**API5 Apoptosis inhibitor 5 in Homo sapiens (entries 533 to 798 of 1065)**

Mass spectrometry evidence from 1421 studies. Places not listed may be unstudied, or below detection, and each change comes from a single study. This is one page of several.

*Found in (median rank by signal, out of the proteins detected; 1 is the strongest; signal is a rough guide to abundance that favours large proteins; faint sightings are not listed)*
OKF6/TERT1 cells  #980 of 4100 (1 study)
diffuse intrinsic pontine glioma cells  #780 of 2600 (1 study)
BJ-5ta cells  #1200 of 6400 (1 study)
rectal cancer  #970 of 4000 (1 study)
colon mucosa  #940 of 3700 (4 studies, 910 to 1100)
colorectal tumor  #980 of 4000 (5 studies, 740 to 1400)
HPAF-II cells  #950 of 3800 (2 studies, 800 to 1100)
decidua  #670 of 1900 (1 study)
RD cells (Homo sapiens with Enterovirus A71)  #790 of 2600 (1 study)
MOLT-16 cells  #900 of 3400 (1 study)
KGN cells  #1000 of 4100 (3 studies, 630 to 1100)
RMG-1 cells  #790 of 2500 (1 study)
Patu-T cells  #830 of 2800 (1 study)
retinal pigment epithelium  #1300 of 7100 (1 study)
enteroids  #1300 of 6300 (1 study)
HaCaT cells  #800 of 2500 (9 studies, middle half 720 to 810)
mesenchymal stem cells  #1300 of 6300 (3 studies, 600 to 1600)
jejunal enterocytes  #1200 of 6200 (1 study)
A549-ACE2 cells (Homo sapiens with Severe acute respiratory syndrome-related coronavirus)  #1200 of 5700 (1 study)
Huh7 cells (Homo sapiens with Dengue virus)  #680 of 1800 (1 study)
HEK293T cells (Homo sapiens with Human immunodeficiency virus 2)  #460 of 820 (1 study)
liver sinusoidal endothelial cells  #1300 of 6800 (1 study)
MCF7-TR cells  #900 of 3100 (1 study)
HEK293T cells (Homo sapiens with Human immunodeficiency virus 1)  #480 of 890 (1 study)
LX-2 cells  #1400 of 7300 (2 studies, 890 to 1900)
brainstem organoids  #890 of 3000 (1 study)
bone marrow  #1000 of 3800 (2 studies, 790 to 1200)
SK-N-SH cells (Homo sapiens with Japanese encephalitis virus)  #930 of 3200 (1 study)
SiHa cells (Homo sapiens with Human papillomavirus type 16)  #1000 of 3900 (1 study)
monocyte-derived mature dendritic cells  #1000 of 3900 (1 study)
granulosa cells  #1000 of 4000 (4 studies, 670 to 1500)
pheochromocytoma cells  #990 of 3600 (1 study)
monocytes  #890 of 2900 (4 studies, 540 to 940)
osteoblasts  #1400 of 7100 (1 study)
KMS-34 cells  #1100 of 4700 (1 study)
BE(2)-C cells  #1200 of 5400 (2 studies, 1100 to 1300)
maternal-fetal contact region  #580 of 1200 (1 study)
gingival epithelial cells  #560 of 1100 (1 study)
gastric tumor tissue immune cells  #670 of 1600 (1 study)
teratoma  #980 of 3400 (1 study)
hTERT-BJ-5ta fibroblasts  #810 of 2300 (1 study)
fibroblasts (Homo sapiens with Murine respirovirus)  #1400 of 7300 (1 study)
VL-17A cells  #1300 of 6100 (1 study)
HSB-2 cells  #970 of 3300 (1 study)
monocytes (Homo sapiens with Zika virus)  #900 of 2800 (1 study)
BT12 cells  #820 of 2400 (1 study)
RPTEC/TERT1 cells  #980 of 3300 (2 studies, 870 to 1100)
PANC-1 and stellate cell co-culture  #800 of 2200 (1 study)
SK-N-SH cells  #980 of 3300 (1 study)
Caki-1 cells  #900 of 2800 (2 studies, 730 to 1100)
lung  #1200 of 4700 (7 studies, 760 to 1400)
circulating osteoprogenitor cells  #920 of 2900 (1 study)
BEAS-2B cells  #860 of 2500 (3 studies, 270 to 1200)
Huh7 cells (Homo sapiens with Poliovirus)  #730 of 1800 (1 study)
H292 cells  #710 of 1700 (1 study)
dental pulp stem cells  #1100 of 4400 (1 study)
cerebellum  #1100 of 3700 (5 studies, 810 to 1700)
A-498 cells  #1300 of 5300 (2 studies, 1200 to 1400)
primary hepatocytes  #1300 of 5400 (2 studies, 1200 to 1300)
tonsil  #1000 of 3600 (2 studies, 880 to 1200)
oral squamous cell carcinoma tissue  #720 of 1700 (1 study)
glioblastoma tumor  #980 of 3100 (1 study)
pelvis  #1300 of 5400 (1 study)
HPDE cells  #890 of 2500 (1 study)
SK-N-SH cells (Homo sapiens with West Nile virus)  #1000 of 3200 (1 study)
SQ20B cells  #1000 of 3200 (1 study)
BJ fibroblasts  #890 of 2500 (1 study)
ascending colon  #850 of 2300 (1 study)
meningioma  #580 of 1100 (1 study)
cartilage chondrocytes  #1000 of 3100 (1 study)
differentiated SH-SY5Y cells  #660 of 1300 (1 study)
IMR-32 cells  #1000 of 3200 (1 study)
skin fibroblasts  #1100 of 3900 (8 studies, middle half 970 to 1300)
epidermis  #860 of 2200 (2 studies, 560 to 1200)
ileum  #1100 of 3500 (1 study)
lung microvascular endothelial cells  #1200 of 4600 (1 study)
embryo  #630 of 1200 (1 study)
podocytes  #950 of 2700 (2 studies, 930 to 960)
NCI-H2030 cells  #1400 of 5600 (2 studies, 1200 to 1500)
dermal fibroblasts  #1300 of 5300 (10 studies, middle half 1000 to 1500)
skin  #1100 of 3400 (11 studies, middle half 860 to 1600)
choroid plexus organoids  #1500 of 6300 (1 study)
breast  #1200 of 4200 (4 studies, 800 to 1400)
glomeruli  #1200 of 4000 (2 studies, 1000 to 1300)
head and neck squamous cell carcinoma tumor  #1800 of 9200 (1 study)
intrahepatic cholangiocarcinoma cell lines  #970 of 2700 (1 study)
2-cell embryo  #1500 of 6100 (1 study)
heart  #990 of 2800 (3 studies, 820 to 1900)
tumor interstitial fluid  #890 of 2200 (1 study)
esophageal epithelium  #950 of 2500 (1 study)
epidermis of skin equivalent  #1100 of 3700 (1 study)
pancreatic ductal adenocarcinoma cells  #720 of 1400 (1 study)
triple-negative breast cancer cells  #910 of 2300 (1 study)
NCI-H929 cells  #1800 of 8500 (1 study)
gingiva  #720 of 1400 (1 study)
AML blasts  #1500 of 5800 (2 studies, 500 to 2400)
internal thoracic artery endothelial cells  #1100 of 3000 (1 study)
THP-1 cells (Homo sapiens with Mycobacterium marinum)  #1100 of 3100 (1 study)
iPSC-derived macrophages  #1400 of 5300 (3 studies, 870 to 1700)
ECRF24 cells  #1100 of 3300 (1 study)
SCC61 cells  #1100 of 3300 (1 study)
esophagus  #1100 of 3400 (5 studies, 880 to 1500)
gingival crevicular fluid (Homo sapiens with microbial community)  #970 of 2500 (1 study)
RPE1 cells  #1100 of 3000 (5 studies, 720 to 1700)
monocyte-derived mature dendritic cells (Homo sapiens with Human alphaherpesvirus 1)  #1200 of 3900 (1 study)
C3A cells  #1200 of 3400 (1 study)
skeletal muscle fibers  #980 of 2400 (2 studies, 810 to 1100)
NUGC-4 cells  #960 of 2300 (1 study)
kidney tubulointerstitium  #1600 of 6800 (1 study)
kidney cortex  #1400 of 4600 (2 studies, 1300 to 1400)
H1944 cells  #1000 of 2700 (1 study)
glomerulus  #1100 of 2900 (2 studies, 1000 to 1100)
colon  #1300 of 4400 (6 studies, 1100 to 2900)
oral squamous cell carcinoma  #1300 of 4600 (1 study)
RCC4 cells  #1600 of 6300 (1 study)
microglia  #1700 of 7200 (1 study)
honeycomb cyst airway  #1200 of 3500 (1 study)
H226 cells  #1100 of 3100 (1 study)
temporal cortex  #1400 of 4800 (2 studies, 1200 to 1500)
MO3.13 cells  #900 of 2000 (3 studies, 610 to 940)
pancreatic β-like cell spheroids  #980 of 2400 (1 study)
Hs 766T cells  #990 of 2400 (2 studies, 870 to 1100)
urothelial tumor cells  #1200 of 3700 (1 study)
THP-1 macrophages (Homo sapiens with Vaccinia virus)  #1700 of 7200 (1 study)
pancreas  #1200 of 3600 (6 studies, 520 to 2400)
induced hepatocytes  #1600 of 5900 (1 study)
blood neutrophils  #1300 of 4000 (7 studies, 1000 to 1400)
ACHN cells  #1200 of 3400 (1 study)
pancreatic tumor  #1500 of 5100 (4 studies, 1200 to 1600)
epidermal keratinocytes  #1200 of 3400 (2 studies, 920 to 1500)
urothelial tumoroids  #1300 of 3800 (1 study)
skeletal muscle myotubes  #1200 of 3400 (2 studies, 1100 to 1300)
JSQ-3 cells  #1200 of 3300 (1 study)
tumor-associated macrophages  #1400 of 4700 (2 studies, 1200 to 1600)
colon goblet cells  #1700 of 6800 (1 study)
bone marrow mesenchymal progenitor cells  #1200 of 3500 (1 study)
intestinal organoid monolayers (Homo sapiens with microbial community)  #1700 of 6300 (1 study)
intestinal epithelial cell monolayers  #1600 of 5500 (1 study)
monocyte-derived mature dendritic cells (Homo sapiens with Human alphaherpesvirus 2)  #1300 of 3900 (1 study)
Caki-2 cells  #1200 of 3300 (1 study)
monocyte-derived macrophages  #1400 of 4300 (9 studies, middle half 1200 to 1600)
hippocampal graft (Homo sapiens with Mus musculus)  #1900 of 7600 (1 study)
HMEC-1 cells  #1200 of 3300 (1 study)
RERF-LC-KJ cells  #1200 of 3300 (1 study)
mature monocyte-derived dendritic cells (Homo sapiens with human herpesvirus 2)  #1300 of 3800 (1 study)
foreskin fibroblasts  #1200 of 3000 (3 studies, 1000 to 1200)
small airway  #1100 of 2600 (1 study)
olfactory neuroepithelial cells  #1200 of 2900 (1 study)
T-ALL cells  #990 of 2100 (1 study)
H1975 cells  #1200 of 3000 (1 study)
SU-DIPGXIII cells  #1100 of 2600 (1 study)
BT40 cells  #1500 of 4600 (1 study)
thyroid  #960 of 1900 (2 studies, 750 to 1200)
mature monocyte-derived dendritic cells (Homo sapiens with human herpesvirus 1)  #1400 of 3800 (1 study)
metastatic pancreatic ductal adenocarcinoma tumor  #1800 of 7000 (1 study)
adipose tissue mast cells  #1200 of 3000 (1 study)
adrenal gland  #1800 of 6300 (3 studies, 1100 to 2200)
liver spheroids  #1700 of 5900 (1 study)
upper respiratory tract swabs (Homo sapiens with Severe acute respiratory syndrome coronavirus 2)  #770 of 1200 (1 study)
placenta  #880 of 1600 (3 studies, 700 to 1700)
skull  #1400 of 4200 (2 studies, 1300 to 1600)
786-O cells  #970 of 1900 (2 studies, 720 to 1200)
LN-18 cells  #1100 of 2300 (1 study)
iris  #1200 of 2800 (1 study)
cortical neurons  #1000 of 2200 (1 study)
SiHa cells  #860 of 1400 (1 study)
thoracic aorta  #1900 of 6800 (1 study)
HPAC cells  #1100 of 2400 (3 studies, 940 to 1200)
MKN45 cells  #1100 of 2400 (1 study)
Tig120 fibroblasts  #1300 of 3500 (1 study)
olfactory mucosa  #1300 of 3300 (1 study)
skin mast cells  #1300 of 2900 (1 study)
HFF-1 cells (Homo sapiens with Monkeypox virus)  #1300 of 3000 (1 study)
liver  #1600 of 4700 (21 studies, middle half 1400 to 1800)
SUIT-2 cells  #1100 of 2300 (2 studies, 790 to 1400)
PC-3 and PC-3M cells  #1200 of 2600 (1 study)
NCI-H838 cells  #1300 of 3100 (1 study)
WM-266-4 cells  #1200 of 2500 (1 study)
SUIT-2.028 cells  #990 of 1700 (1 study)
bone marrow mesenchymal stromal cells  #1600 of 4800 (2 studies, 1600 to 1700)
bronchial epithelial cells (Homo sapiens with Severe acute respiratory syndrome coronavirus 2)  #1800 of 5400 (1 study)
duodenum  #920 of 1500 (1 study)
bronchial epithelial cells (Homo sapiens with Severe acute respiratory syndrome-related coronavirus)  #1800 of 5400 (1 study)
brain  #1700 of 5100 (3 studies, 1400 to 2100)
CHME3 cells  #1500 of 3800 (1 study)
epithelial cells  #1300 of 2900 (1 study)
colon submucosa/wall  #1300 of 3000 (1 study)
Capan-2 cells  #1200 of 2400 (3 studies, 1100 to 1400)
distal colon  #960 of 1600 (1 study)
cerebral cortex  #1800 of 5500 (4 studies, 1700 to 2600)
macrophages  #1500 of 3600 (2 studies, 1400 to 1600)
gastric tumor tissue  #950 of 1500 (1 study)
proximal colon  #970 of 1600 (1 study)
coronary artery smooth muscle cells  #1500 of 3600 (2 studies, 1400 to 1500)
left atrial appendage  #1200 of 2200 (1 study)
UMRC-2 cells  #1200 of 2400 (1 study)
kidney  #1500 of 3600 (6 studies, 890 to 1800)
paraganglioma  #1500 of 3500 (1 study)
terminal ileum  #980 of 1500 (1 study)
hepatic stellate cells  #2000 of 6400 (1 study)
prostate  #1300 of 2500 (3 studies, 810 to 1700)
organotypic epidermis  #2100 of 6700 (1 study)
WI-38 cells  #1300 of 2500 (1 study)
HepaRG cells  #1200 of 2300 (2 studies, 1200 to 1300)
HFE145 cells  #1200 of 2400 (1 study)
synovial fibroblasts  #1600 of 4100 (2 studies, 1500 to 1800)
low-grade serous ovarian cancer cells  #1500 of 3400 (1 study)
urinary bladder  #1700 of 4600 (1 study)
pleura  #1900 of 5500 (1 study)
H1688 cells  #1200 of 2200 (1 study)
neutrophils  #1400 of 2900 (5 studies, 470 to 2000)
skin organoid epidermis  #2200 of 7100 (1 study)
pancreatic stroma  #1200 of 2000 (1 study)
exocrine pancreas parenchyma  #1300 of 2500 (1 study)
CFPAC-1 cells  #1200 of 2200 (2 studies, 1100 to 1300)
cardiac microtissue  #1500 of 3300 (1 study)
metastatic tumor  #1200 of 2100 (1 study)
Purkinje cells  #1500 of 3400 (1 study)
frontal cortex  #2000 of 5500 (2 studies, 1600 to 2300)
anterior lens capsule  #2000 of 5500 (1 study)
3D bone model  #1500 of 3300 (1 study)
endometrium  #1700 of 4000 (1 study)
bile duct  #1800 of 4600 (1 study)
gastric tumor stroma  #1100 of 1500 (1 study)
amniotic fluid cells  #1400 of 2700 (1 study)
white matter  #2000 of 5200 (2 studies, 1900 to 2000)
myoblasts  #1400 of 2700 (2 studies, 1100 to 1700)
cardiac fibroblasts  #1600 of 3200 (2 studies, 1400 to 1700)
lymph node  #1200 of 2000 (1 study)
stem cell-derived islets  #1900 of 4700 (1 study)
HCA2 fibroblasts  #1200 of 2000 (1 study)
intestine  #1300 of 2200 (1 study)
sensorimotor cortex  #1600 of 3200 (1 study)
myotubes  #1400 of 2500 (3 studies, 1100 to 1500)
craniopharyngioma  #1700 of 3600 (1 study)
middle temporal gyrus  #1600 of 3200 (1 study)
heart left ventricle  #2400 of 6800 (2 studies, 1900 to 2800)
hepatocytes  #1700 of 3500 (7 studies, 1100 to 2100)
trigeminal ganglion  #1400 of 2300 (1 study)
myospheres  #1500 of 2500 (1 study)
monocyte-derived dendritic cells  #1400 of 2100 (1 study)
ReN-derived astrocytes  #1400 of 2300 (1 study)
bronchial epithelial cells  #1800 of 3700 (3 studies, 1100 to 1800)
high-grade glioma  #2000 of 4600 (1 study)
carotid artery  #1400 of 2200 (1 study)
olfactory bulb  #1700 of 3000 (2 studies, 1600 to 1800)
epithelium overlying fibroblastic foci  #1500 of 2500 (1 study)
soleus muscle  #2100 of 4700 (2 studies, 1700 to 2500)
mitral valve  #1700 of 3000 (1 study)
right ventricle myocardium  #1600 of 2600 (1 study)
prefrontal cortex  #2900 of 8500 (1 study)
placental villi (Homo sapiens with Zika virus)  #1800 of 3200 (1 study)
C1R cells  #1500 of 2200 (1 study)
femoral artery  #1900 of 3600 (1 study)
left ventricle  #2200 of 5000 (5 studies, 1400 to 2600)
HFF cells infected with parasites (Toxoplasma gondii with Homo sapiens)  #2000 of 4000 (1 study)
left ventricle myocardium  #1700 of 2700 (1 study)
B cells  #1700 of 2900 (3 studies, 540 to 1700)
dorsolateral prefrontal cortex  #1700 of 2800 (1 study)
myoblasts (Homo sapiens with Zika virus)  #1900 of 3300 (1 study)
hepatocyte spheroids  #1900 of 3200 (3 studies, 1800 to 2400)
placental villi  #2000 of 3200 (1 study)
fibroblastic foci  #1800 of 2700 (1 study)
sonicate fluid  #1800 of 2700 (1 study)
meninges  #2000 of 3100 (1 study)
skeletal muscle  #2300 of 4200 (5 studies, 1700 to 3400)